Os01g0720300 protein (Os01g0720300), Oryza sativa

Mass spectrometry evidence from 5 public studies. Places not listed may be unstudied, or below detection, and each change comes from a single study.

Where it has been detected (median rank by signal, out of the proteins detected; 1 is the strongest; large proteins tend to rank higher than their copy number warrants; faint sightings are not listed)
  leaf: no. 1500 of 7700 (4 studies, 1400 to 6000)
  seedling: no. 1700 of 4200 (1 study)
  seed: no. 2400 of 6000 (1 study)

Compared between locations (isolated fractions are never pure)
  Oryza sativa; seed vs leaf: 1.6× lower (n=3)